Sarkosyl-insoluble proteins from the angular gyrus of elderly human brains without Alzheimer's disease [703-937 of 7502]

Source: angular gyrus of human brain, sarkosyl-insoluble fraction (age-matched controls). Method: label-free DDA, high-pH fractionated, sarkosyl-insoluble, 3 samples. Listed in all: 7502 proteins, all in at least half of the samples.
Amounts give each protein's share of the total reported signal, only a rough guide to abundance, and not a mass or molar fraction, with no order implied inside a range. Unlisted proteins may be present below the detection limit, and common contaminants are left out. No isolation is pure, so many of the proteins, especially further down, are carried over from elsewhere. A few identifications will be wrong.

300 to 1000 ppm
{"gene": "ABCA2", "name": "ATP-binding cassette sub-family A member 2", "annotated in": "endosome membrane and lysosome"}
{"gene": "ABHD10", "name": "Palmitoyl-protein thioesterase ABHD10, mitochondrial", "annotated in": "mitochondrion"}
{"gene": "ABLIM1", "name": "Actin-binding LIM protein 1", "annotated in": "cytoplasm and cytoskeleton"}
{"gene": "ACAA1", "name": "3-ketoacyl-CoA thiolase, peroxisomal", "annotated in": "peroxisome"}
{"gene": "ACADM", "name": "Medium-chain specific acyl-CoA dehydrogenase, mitochondrial", "annotated in": "mitochondrion"}
{"gene": "ACADSB", "name": "Short/branched chain specific acyl-CoA dehydrogenase, mitochondrial", "annotated in": "mitochondrion"}
{"gene": "ACOT9", "name": "Acyl-coenzyme A thioesterase 9, mitochondrial", "annotated in": "mitochondrion"}
{"gene": "ACSBG1", "name": "Long-chain-fatty-acid--CoA ligase ACSBG1", "annotated in": "cytoplasm and cytoplasmic vesicle"}
{"gene": "ADCY2", "name": "Adenylate cyclase type 2", "annotated in": "membrane and cell membrane"}
{"gene": "AGRN", "name": "Agrin", "annotated in": "secreted and extracellular space"}
{"gene": "ANXA11", "name": "Annexin A11", "annotated in": "cytoplasm and melanosome"}
{"gene": "ANXA5", "name": "Annexin A5", "annotated in": ""}
{"gene": "AP1B1", "name": "AP-1 complex subunit beta-1", "annotated in": "Golgi and cytoplasmic vesicle"}
{"gene": "AP2B1", "name": "AP-2 complex subunit beta", "annotated in": "cell membrane and membrane"}
{"gene": "ARL2", "name": "ADP-ribosylation factor-like protein 2", "annotated in": "mitochondrion and cytoplasm"}
{"gene": "ATP5MF", "name": "ATP synthase F(0) complex subunit f, mitochondrial", "annotated in": "mitochondrion"}
{"gene": "ATP5PB", "name": "ATP synthase peripheral stalk subunit b, mitochondrial", "annotated in": "mitochondrion"}
{"gene": "ATP6V1H", "name": "V-type proton ATPase subunit H", "annotated in": "cytoplasmic vesicle and clathrin-coated vesicle membrane"}
{"gene": "ATP8A1", "name": "Phospholipid-transporting ATPase IA", "annotated in": "cytoplasmic vesicle and secretory vesicle"}
{"gene": "BRAF", "name": "Serine/threonine-protein kinase B-raf", "annotated in": "nucleus and cytoplasm"}
{"gene": "BRSK1", "name": "Serine/threonine-protein kinase BRSK1", "annotated in": "cytoplasm and nucleus"}
{"gene": "BSCL2", "name": "Seipin", "annotated in": "endoplasmic reticulum and lipid droplet"}
{"gene": "CAD", "name": "Multifunctional protein CAD", "annotated in": "cytoplasm and nucleus"}
{"gene": "CADPS", "name": "Calcium-dependent secretion activator 1", "annotated in": "synapse and cytoplasmic vesicle"}
{"gene": "CAMSAP1", "name": "Calmodulin-regulated spectrin-associated protein 1", "annotated in": "cytoplasm and cytoskeleton"}
{"gene": "CAPN1", "name": "Calpain-1 catalytic subunit", "annotated in": "cytoplasm and cell membrane"}
{"gene": "CAPZB", "name": "F-actin-capping protein subunit beta", "annotated in": "cytoplasm and cytoskeleton"}
{"gene": "CCAR2", "name": "Cell cycle and apoptosis regulator protein 2", "annotated in": "nucleus and cytoplasm"}
{"gene": "CCT8", "name": "T-complex protein 1 subunit theta", "annotated in": "cytoplasm and cytoskeleton"}
{"gene": "CDK18", "name": "Cyclin-dependent kinase 18", "annotated in": ""}
{"gene": "CISD1", "name": "CDGSH iron-sulfur domain-containing protein 1", "annotated in": "mitochondrion"}
{"gene": "CNRIP1", "name": "CB1 cannabinoid receptor-interacting protein 1", "annotated in": ""}
{"gene": "COX7C", "name": "Cytochrome c oxidase subunit 7C, mitochondrial", "annotated in": "mitochondrion"}
{"gene": "CRACDL", "name": "CRACD-like protein", "annotated in": ""}
{"gene": "CRYZ", "name": "Quinone oxidoreductase", "annotated in": "cytoplasm"}
{"gene": "CSE1L", "name": "Exportin-2", "annotated in": "cytoplasm and nucleus"}
{"gene": "CTNND1", "name": "Catenin delta-1", "annotated in": "cell junction and adherens junction"}
{"gene": "DCTN2", "name": "Dynactin subunit 2", "annotated in": "cytoplasm and cytoskeleton"}
{"gene": "DGKZ", "name": "Diacylglycerol kinase zeta", "annotated in": "nucleus and cytoplasm"}
{"gene": "DHX9", "name": "ATP-dependent RNA helicase A", "annotated in": "nucleus and nucleoplasm"}
{"gene": "DIP2C", "name": "Disco-interacting protein 2 homolog C", "annotated in": ""}
{"gene": "DIRAS1", "name": "GTP-binding protein Di-Ras1", "annotated in": "cell membrane"}
{"gene": "DLGAP4", "name": "Disks large-associated protein 4", "annotated in": "membrane"}
{"gene": "DMWD", "name": "Dystrophia myotonica WD repeat-containing protein", "annotated in": "cytoplasm and nucleus"}
{"gene": "DOCK4", "name": "Dedicator of cytokinesis protein 4", "annotated in": "cell membrane and cell projection"}
{"gene": "DSP", "name": "Desmoplakin", "annotated in": "cell junction and desmosome"}
{"gene": "DYNLL2", "name": "Dynein light chain 2, cytoplasmic", "annotated in": "cytoplasm and cytoskeleton"}
{"gene": "ECH1", "name": "Delta(3,5)-Delta(2,4)-dienoyl-CoA isomerase, mitochondrial", "annotated in": "mitochondrion and peroxisome"}
{"gene": "EFHD2", "name": "EF-hand domain-containing protein D2", "annotated in": "membrane raft"}
{"gene": "EIF2A", "name": "Eukaryotic translation initiation factor 2A", "annotated in": ""}
{"gene": "ENO2", "name": "Gamma-enolase", "annotated in": "cytoplasm and cell membrane"}
{"gene": "EPHB6", "name": "Ephrin type-B receptor 6", "annotated in": "membrane and secreted"}
{"gene": "ETFDH", "name": "Electron transfer flavoprotein-ubiquinone oxidoreductase, mitochondrial", "annotated in": "mitochondrion"}
{"gene": "FABP3", "name": "Fatty acid-binding protein, heart", "annotated in": "cytoplasm"}
{"gene": "FARSA", "name": "Phenylalanine--tRNA ligase alpha subunit", "annotated in": "cytoplasm"}
{"gene": "FSCN1", "name": "Fascin", "annotated in": "cytoplasm and cytosol"}
{"gene": "GABBR1", "name": "Gamma-aminobutyric acid type B receptor subunit 1", "annotated in": "cell membrane and postsynaptic cell membrane"}
{"gene": "GJA1", "name": "Gap junction alpha-1 protein", "annotated in": "cell membrane and cell junction"}
{"gene": "GNA13", "name": "Guanine nucleotide-binding protein subunit alpha-13", "annotated in": "cell membrane and melanosome"}
{"gene": "GNB1", "name": "Guanine nucleotide-binding protein G(I)/G(S)/G(T) subunit beta-1", "annotated in": ""}
{"gene": "GNB2", "name": "Guanine nucleotide-binding protein G(I)/G(S)/G(T) subunit beta-2", "annotated in": "cytoplasm and perinuclear region"}
{"gene": "GPD1L", "name": "Glycerol-3-phosphate dehydrogenase 1-like protein", "annotated in": "cytoplasm"}
{"gene": "GRIN2B", "name": "Glutamate receptor ionotropic, NMDA 2B", "annotated in": "cell membrane and postsynaptic cell membrane"}
{"gene": "GRM1", "name": "Metabotropic glutamate receptor 1", "annotated in": "cell membrane and postsynaptic cell membrane"}
{"gene": "GSR", "name": "Glutathione reductase, mitochondrial", "annotated in": "mitochondrion and cytoplasm"}
{"gene": "GSTP1", "name": "Glutathione S-transferase P", "annotated in": "cytoplasm and mitochondrion"}
{"gene": "GTF2I", "name": "General transcription factor II-I", "annotated in": "cytoplasm and nucleus"}
{"gene": "HBS1L", "name": "HBS1-like protein", "annotated in": "cytoplasm"}
{"gene": "HECW1", "name": "E3 ubiquitin-protein ligase HECW1", "annotated in": "cytoplasm"}
{"gene": "HNRNPH3", "name": "Heterogeneous nuclear ribonucleoprotein H3", "annotated in": "nucleus"}
{"gene": "HPRT1", "name": "Hypoxanthine-guanine phosphoribosyltransferase", "annotated in": "cytoplasm"}
{"gene": "HSP90AB1", "name": "Heat shock protein HSP 90-beta", "annotated in": "cytoplasm and melanosome"}
{"gene": "HSP90B1", "name": "Endoplasmin", "annotated in": "endoplasmic reticulum and sarcoplasmic reticulum lumen"}
{"gene": "HSPA4", "name": "Heat shock 70 kDa protein 4", "annotated in": "cytoplasm"}
{"gene": "IDH3G", "name": "Isocitrate dehydrogenase [NAD] subunit gamma, mitochondrial", "annotated in": "mitochondrion"}
{"gene": "ILF3", "name": "Interleukin enhancer-binding factor 3", "annotated in": "nucleus and nucleolus"}
{"gene": "ITGA7", "name": "Integrin alpha-7", "annotated in": "membrane"}
{"gene": "ITGAV", "name": "Integrin alpha-V", "annotated in": "cell membrane and cell junction"}
{"gene": "ITGB8", "name": "Integrin beta-8", "annotated in": "cell membrane"}
{"gene": "ITPR1", "name": "Inositol 1,4,5-trisphosphate-gated calcium channel ITPR1", "annotated in": "endoplasmic reticulum and cytoplasmic vesicle"}
{"gene": "KHSRP", "name": "Far upstream element-binding protein 2", "annotated in": "nucleus and cytoplasm"}
{"gene": "LRRC40", "name": "Leucine-rich repeat-containing protein 40", "annotated in": ""}
{"gene": "MAPK8IP3", "name": "C-Jun-amino-terminal kinase-interacting protein 3", "annotated in": "cytoplasm and Golgi"}
{"gene": "MAST1", "name": "Microtubule-associated serine/threonine-protein kinase 1", "annotated in": "cell membrane and cytoplasm"}
{"gene": "MFN2", "name": "Mitofusin-2", "annotated in": "mitochondrion"}
{"gene": "MOGS", "name": "Mannosyl-oligosaccharide glucosidase", "annotated in": "endoplasmic reticulum"}
{"gene": "MT-ND5", "name": "NADH-ubiquinone oxidoreductase chain 5", "annotated in": "mitochondrion"}
{"gene": "MTCH1", "name": "Mitochondrial carrier homolog 1", "annotated in": "mitochondrion"}
{"gene": "MTCL3", "name": "Microtubule cross-linking factor 3", "annotated in": "membrane"}
{"gene": "MYEF2", "name": "Myelin expression factor 2", "annotated in": "nucleus"}
{"gene": "NDUFA10", "name": "NADH dehydrogenase [ubiquinone] 1 alpha subcomplex subunit 10, mitochondrial", "annotated in": "mitochondrion"}
{"gene": "NDUFA7", "name": "NADH dehydrogenase [ubiquinone] 1 alpha subcomplex subunit 7", "annotated in": "mitochondrion"}
{"gene": "NDUFB7", "name": "NADH dehydrogenase [ubiquinone] 1 beta subcomplex subunit 7", "annotated in": "mitochondrion"}
{"gene": "NDUFB8", "name": "NADH dehydrogenase [ubiquinone] 1 beta subcomplex subunit 8, mitochondrial", "annotated in": "mitochondrion"}
{"gene": "NDUFV2", "name": "NADH dehydrogenase [ubiquinone] flavoprotein 2, mitochondrial", "annotated in": "mitochondrion"}
{"gene": "NEDD4L", "name": "E3 ubiquitin-protein ligase NEDD4-like", "annotated in": "cytoplasm and Golgi"}
{"gene": "NYAP1", "name": "Neuronal tyrosine-phosphorylated phosphoinositide-3-kinase adapter 1", "annotated in": ""}
{"gene": "OAT", "name": "Ornithine aminotransferase, mitochondrial", "annotated in": "mitochondrion"}
{"gene": "OCRL", "name": "Inositol polyphosphate 5-phosphatase OCRL", "annotated in": "cytoplasmic vesicle and phagosome membrane"}
{"gene": "OPCML", "name": "Opioid-binding protein/cell adhesion molecule", "annotated in": "cell membrane"}
{"gene": "OPLAH", "name": "5-oxoprolinase", "annotated in": "cytoplasm and cytosol"}
{"gene": "OSBPL8", "name": "Oxysterol-binding protein-related protein 8", "annotated in": "endoplasmic reticulum and nucleus"}
{"gene": "P2RX7", "name": "P2X purinoceptor 7", "annotated in": "cell membrane"}
{"gene": "P4HB", "name": "Protein disulfide-isomerase", "annotated in": "endoplasmic reticulum and melanosome"}
{"gene": "PCMT1", "name": "Protein-L-isoaspartate(D-aspartate) O-methyltransferase", "annotated in": "cytoplasm and cytosol"}
{"gene": "PCSK1", "name": "Neuroendocrine convertase 1", "annotated in": "cytoplasmic vesicle and secretory vesicle"}
{"gene": "PEBP1", "name": "Phosphatidylethanolamine-binding protein 1", "annotated in": "cytoplasm"}
{"gene": "PFN2", "name": "Profilin-2", "annotated in": "cytoplasm and cytoskeleton"}
{"gene": "PGM1", "name": "Phosphoglucomutase-1", "annotated in": "cytoplasm"}
{"gene": "PIP4K2C", "name": "Phosphatidylinositol 5-phosphate 4-kinase type-2 gamma", "annotated in": "endoplasmic reticulum and cytoplasm"}
{"gene": "PITRM1", "name": "Presequence protease, mitochondrial", "annotated in": "mitochondrion"}
{"gene": "PLEKHA1", "name": "Pleckstrin homology domain-containing family A member 1", "annotated in": "cytoplasm and cell membrane"}
{"gene": "PPP1R7", "name": "Protein phosphatase 1 regulatory subunit 7", "annotated in": "nucleus"}
{"gene": "PRDX3", "name": "Thioredoxin-dependent peroxide reductase, mitochondrial", "annotated in": "mitochondrion and cytoplasm"}
{"gene": "PRDX5", "name": "Peroxiredoxin-5, mitochondrial", "annotated in": "mitochondrion and cytoplasm"}
{"gene": "PRDX6", "name": "Peroxiredoxin-6", "annotated in": "cytoplasm and lysosome"}
{"gene": "PREX1", "name": "Phosphatidylinositol 3,4,5-trisphosphate-dependent Rac exchanger 1 protein", "annotated in": "cytoplasm and cytosol"}
{"gene": "PSMA5", "name": "Proteasome subunit alpha type-5", "annotated in": "cytoplasm and nucleus"}
{"gene": "PTPRT", "name": "Receptor-type tyrosine-protein phosphatase T", "annotated in": "membrane"}
{"gene": "PURA", "name": "Transcriptional activator protein Pur-alpha", "annotated in": "nucleus"}
{"gene": "RAB3GAP1", "name": "Rab3 GTPase-activating protein catalytic subunit", "annotated in": "cytoplasm and endoplasmic reticulum"}
{"gene": "RAP1GDS1", "name": "Rap1 GTPase-GDP dissociation stimulator 1", "annotated in": "cytoplasm and cytosol"}
{"gene": "RASAL2", "name": "Ras GTPase-activating protein nGAP", "annotated in": ""}
{"gene": "RASGRF2", "name": "Ras-specific guanine nucleotide-releasing factor 2", "annotated in": "cytoplasm and cell membrane"}
{"gene": "RBM14", "name": "RNA-binding protein 14", "annotated in": "nucleus and nucleolus"}
{"gene": "RELN", "name": "Reelin", "annotated in": "secreted and extracellular space"}
{"gene": "RIN1", "name": "Ras and Rab interactor 1", "annotated in": "cytoplasm and membrane"}
{"gene": "RPL27", "name": "Large ribosomal subunit protein eL27", "annotated in": "cytoplasm and cytosol"}
{"gene": "RPS13", "name": "Small ribosomal subunit protein uS15", "annotated in": "cytoplasm and nucleus"}
{"gene": "RPS16", "name": "Small ribosomal subunit protein uS9", "annotated in": "cytoplasm and nucleus"}
{"gene": "RTN1", "name": "Reticulon-1", "annotated in": "endoplasmic reticulum and Golgi"}
{"gene": "RTN4", "name": "Reticulon-4", "annotated in": "endoplasmic reticulum and cell membrane"}
{"gene": "SARS2", "name": "Serine--tRNA ligase, mitochondrial", "annotated in": "mitochondrion"}
{"gene": "SCCPDH", "name": "Saccharopine dehydrogenase-like oxidoreductase", "annotated in": ""}
{"gene": "SEC23A", "name": "Protein transport protein Sec23A", "annotated in": "cytoplasmic vesicle and copii-coated vesicle membrane"}
{"gene": "SEC31A", "name": "Protein transport protein Sec31A", "annotated in": "cytoplasm and cytoplasmic vesicle"}
{"gene": "SELENBP1", "name": "Methanethiol oxidase", "annotated in": "nucleus and cytoplasm"}
{"gene": "SHMT2", "name": "Serine hydroxymethyltransferase, mitochondrial", "annotated in": "mitochondrion and cytoplasm"}
{"gene": "SIRPA", "name": "Tyrosine-protein phosphatase non-receptor type substrate 1", "annotated in": "membrane"}
{"gene": "SLC17A7", "name": "Vesicular glutamate transporter 1", "annotated in": "cytoplasmic vesicle and secretory vesicle"}
{"gene": "SLC25A22", "name": "Mitochondrial glutamate carrier 1", "annotated in": "mitochondrion"}
{"gene": "SLC25A4", "name": "ADP/ATP translocase 1", "annotated in": "mitochondrion and membrane"}
{"gene": "SNX17", "name": "Sorting nexin-17", "annotated in": "cytoplasm and early endosome"}
{"gene": "STOX2", "name": "Storkhead-box protein 2", "annotated in": ""}
{"gene": "SYN2", "name": "Synapsin-2", "annotated in": "synapse"}
{"gene": "SYP", "name": "Synaptophysin", "annotated in": "cytoplasmic vesicle and secretory vesicle"}
{"gene": "TRAF3", "name": "TNF receptor-associated factor 3", "annotated in": "cytoplasm and endosome"}
{"gene": "TSC2", "name": "Tuberin", "annotated in": "lysosome and cytoplasm"}
{"gene": "TTLL12", "name": "Tubulin--tyrosine ligase-like protein 12", "annotated in": "cytoplasm and midbody"}
{"gene": "TUBA4A", "name": "Tubulin alpha-4A chain", "annotated in": "cytoplasm and cytoskeleton"}
{"gene": "TUBB3", "name": "Tubulin beta-3 chain", "annotated in": "cytoplasm and cytoskeleton"}
{"gene": "UBE3B", "name": "Ubiquitin-protein ligase E3B", "annotated in": "postsynaptic density"}
{"gene": "UGGT1", "name": "UDP-glucose:glycoprotein glucosyltransferase 1", "annotated in": "endoplasmic reticulum"}
{"gene": "UGP2", "name": "UTP--glucose-1-phosphate uridylyltransferase", "annotated in": "cytoplasm"}
{"gene": "VCL", "name": "Vinculin", "annotated in": "cell membrane and cell junction"}
{"gene": "WIPI2", "name": "WD repeat domain phosphoinositide-interacting protein 2", "annotated in": "preautophagosomal structure membrane"}
{"gene": "WRNIP1", "name": "ATPase WRNIP1", "annotated in": "nucleus and cytoplasm"}
{"gene": "YARS1", "name": "Tyrosine--tRNA ligase, cytoplasmic", "annotated in": "cytoplasm and nucleus"}

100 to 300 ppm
{"gene": "ABI2", "name": "Abl interactor 2", "annotated in": "cytoplasm and nucleus"}
{"gene": "ADGRL1", "name": "Adhesion G protein-coupled receptor L1", "annotated in": "cell membrane and cell projection"}
{"gene": "AP1M1", "name": "AP-1 complex subunit mu-1", "annotated in": "Golgi and cytoplasmic vesicle"}
{"gene": "ARFGAP1", "name": "ADP-ribosylation factor GTPase-activating protein 1", "annotated in": "cytoplasm and Golgi"}
{"gene": "ARFGEF2", "name": "Brefeldin A-inhibited guanine nucleotide-exchange protein 2", "annotated in": "cytoplasm and membrane"}
{"gene": "C1QB", "name": "Complement C1q subcomponent subunit B", "annotated in": "secreted and cell surface"}
{"gene": "C2CD2L", "name": "Phospholipid transfer protein C2CD2L", "annotated in": "endoplasmic reticulum and cell membrane"}
{"gene": "CAPN5", "name": "Calpain-5", "annotated in": ""}
{"gene": "CDC42BPA", "name": "Serine/threonine-protein kinase MRCK alpha", "annotated in": "cytoplasm and cell projection"}
{"gene": "CDK14", "name": "Cyclin-dependent kinase 14", "annotated in": "cell membrane and cytoplasm"}
{"gene": "CEP170", "name": "Centrosomal protein of 170 kDa", "annotated in": "cytoplasm and cytoskeleton"}
{"gene": "COL1A2", "name": "Collagen alpha-2(I) chain", "annotated in": "secreted and extracellular space"}
{"gene": "CORO1A", "name": "Coronin-1A", "annotated in": "cytoplasm and cytoskeleton"}
{"gene": "CPEB4", "name": "Cytoplasmic polyadenylation element-binding protein 4", "annotated in": "cytoplasm and cell projection"}
{"gene": "DGKQ", "name": "Diacylglycerol kinase theta", "annotated in": "cytoplasm and cytosol"}
{"gene": "DHX15", "name": "ATP-dependent RNA helicase DHX15", "annotated in": "nucleus and nucleolus"}
{"gene": "DNM1L", "name": "Dynamin-1-like protein", "annotated in": "cytoplasm and cytosol"}
{"gene": "EHD2", "name": "EH domain-containing protein 2", "annotated in": "cell membrane and membrane"}
{"gene": "EHMT2", "name": "Histone-lysine N-methyltransferase EHMT2", "annotated in": "nucleus and chromosome"}
{"gene": "EXOC7", "name": "Exocyst complex component 7", "annotated in": "cytoplasm and cytosol"}
{"gene": "FBXO42", "name": "F-box only protein 42", "annotated in": ""}
{"gene": "FKBP8", "name": "Peptidyl-prolyl cis-trans isomerase FKBP8", "annotated in": "mitochondrion"}
{"gene": "FTL", "name": "Ferritin light chain", "annotated in": "cytoplasmic vesicle and autophagosome"}
{"gene": "GDI2", "name": "Rab GDP dissociation inhibitor beta", "annotated in": "cytoplasm and membrane"}
{"gene": "GNAQ", "name": "Guanine nucleotide-binding protein G(q) subunit alpha", "annotated in": "cell membrane and Golgi"}
{"gene": "GREB1L", "name": "GREB1-like protein", "annotated in": "membrane"}
{"gene": "GUCD1", "name": "Protein GUCD1", "annotated in": ""}
{"gene": "GUCY1A2", "name": "Guanylate cyclase soluble subunit alpha-2", "annotated in": "cytoplasm"}
{"gene": "HECTD4", "name": "Probable E3 ubiquitin-protein ligase HECTD4", "annotated in": "membrane"}
{"gene": "HEPACAM", "name": "Hepatic and glial cell adhesion molecule", "annotated in": "cytoplasm and cell membrane"}
{"gene": "HEXB", "name": "Beta-hexosaminidase subunit beta", "annotated in": "lysosome and cytoplasmic vesicle"}
{"gene": "IGHG2", "name": "Immunoglobulin heavy constant gamma 2", "annotated in": "secreted and cell membrane"}
{"gene": "ITGA2", "name": "Integrin alpha-2", "annotated in": "membrane"}
{"gene": "LGALS3", "name": "Galectin-3", "annotated in": "cytoplasm and nucleus"}
{"gene": "MAGI2", "name": "Membrane-associated guanylate kinase, WW and PDZ domain-containing protein 2", "annotated in": "cytoplasm and late endosome"}
{"gene": "MAP4", "name": "Microtubule-associated protein 4", "annotated in": "cytoplasm and cytoskeleton"}
{"gene": "NAPG", "name": "Gamma-soluble NSF attachment protein", "annotated in": "membrane and Golgi"}
{"gene": "NAXD", "name": "ATP-dependent (S)-NAD(P)H-hydrate dehydratase", "annotated in": "mitochondrion"}
{"gene": "NGEF", "name": "Ephexin-1", "annotated in": "cytoplasm and membrane"}
{"gene": "NPEPL1", "name": "Probable aminopeptidase NPEPL1", "annotated in": ""}
{"gene": "NUP210", "name": "Nuclear pore membrane glycoprotein 210", "annotated in": "nucleus and nuclear pore complex"}
{"gene": "PDK3", "name": "[Pyruvate dehydrogenase (acetyl-transferring)] kinase isozyme 3, mitochondrial", "annotated in": "mitochondrion"}
{"gene": "PDZD2", "name": "PDZ domain-containing protein 2", "annotated in": "nucleus and cytoplasm"}
{"gene": "PGBD5", "name": "PiggyBac transposable element-derived protein 5", "annotated in": "nucleus"}
{"gene": "PGM2L1", "name": "Glucose 1,6-bisphosphate synthase", "annotated in": "cytoplasm and cytosol"}
{"gene": "PGRMC1", "name": "Membrane-associated progesterone receptor component 1", "annotated in": "microsome membrane and smooth endoplasmic reticulum membrane"}
{"gene": "PLCD3", "name": "1-phosphatidylinositol 4,5-bisphosphate phosphodiesterase delta-3", "annotated in": "membrane and cytoplasm"}
{"gene": "PLXNB2", "name": "Plexin-B2", "annotated in": "cell membrane"}
{"gene": "PPIB", "name": "Peptidyl-prolyl cis-trans isomerase B", "annotated in": "virion and endoplasmic reticulum"}
{"gene": "PSMA1", "name": "Proteasome subunit alpha type-1", "annotated in": "cytoplasm and nucleus"}
{"gene": "PSMA4", "name": "Proteasome subunit alpha type-4", "annotated in": "cytoplasm and nucleus"}
{"gene": "PSMA7", "name": "Proteasome subunit alpha type-7", "annotated in": "cytoplasm and nucleus"}
{"gene": "PSMD11", "name": "26S proteasome non-ATPase regulatory subunit 11", "annotated in": "nucleus and cytoplasm"}
{"gene": "PTGR3", "name": "Prostaglandin reductase 3", "annotated in": "peroxisome"}
{"gene": "RPL5", "name": "Large ribosomal subunit protein uL18", "annotated in": "cytoplasm and nucleus"}
{"gene": "RPN1", "name": "Dolichyl-diphosphooligosaccharide--protein glycosyltransferase subunit 1", "annotated in": "endoplasmic reticulum and melanosome"}
{"gene": "RPS8", "name": "Small ribosomal subunit protein eS8", "annotated in": "cytoplasm and membrane"}
{"gene": "SEPTIN2", "name": "Septin-2", "annotated in": "cytoplasm and cytoskeleton"}
{"gene": "SH3GL2", "name": "Endophilin-A1", "annotated in": "cytoplasm and membrane"}
{"gene": "SLC27A4", "name": "Long-chain fatty acid transport protein 4", "annotated in": "endoplasmic reticulum"}
{"gene": "SLC8A1", "name": "Sodium/calcium exchanger 1", "annotated in": "cell membrane"}
{"gene": "SLC8A2", "name": "Sodium/calcium exchanger 2", "annotated in": "cell membrane and basolateral cell membrane"}
{"gene": "STIP1", "name": "Stress-induced-phosphoprotein 1", "annotated in": "cytoplasm and nucleus"}
{"gene": "STX12", "name": "Syntaxin-12", "annotated in": "endosome membrane and Golgi"}
{"gene": "STX1A", "name": "Syntaxin-1A", "annotated in": "cytoplasmic vesicle and secretory vesicle"}
{"gene": "STXBP3", "name": "Syntaxin-binding protein 3", "annotated in": "cytoplasm and cytosol"}
{"gene": "SUPT16H", "name": "FACT complex subunit SPT16", "annotated in": "nucleus and chromosome"}
{"gene": "TALDO1", "name": "Transaldolase", "annotated in": "nucleus and cytoplasm"}
{"gene": "TGM2", "name": "Protein-glutamine gamma-glutamyltransferase 2", "annotated in": "cytoplasm and cytosol"}
{"gene": "TNS2", "name": "Tensin-2", "annotated in": "cell junction and focal adhesion"}
{"gene": "TRAPPC10", "name": "Trafficking protein particle complex subunit 10", "annotated in": "Golgi"}
{"gene": "TTYH2", "name": "Protein tweety homolog 2", "annotated in": "cell membrane"}
{"gene": "USO1", "name": "General vesicular transport factor p115", "annotated in": "cytoplasm and cytosol"}
{"gene": "VAPA", "name": "Vesicle-associated membrane protein-associated protein A", "annotated in": "endoplasmic reticulum and cell membrane"}
{"gene": "VAPB", "name": "Vesicle-associated membrane protein-associated protein B/C", "annotated in": "endoplasmic reticulum"}
{"gene": "WDR13", "name": "WD repeat-containing protein 13", "annotated in": "nucleus"}
{"gene": "ZNF512", "name": "Zinc finger protein 512", "annotated in": "nucleus"}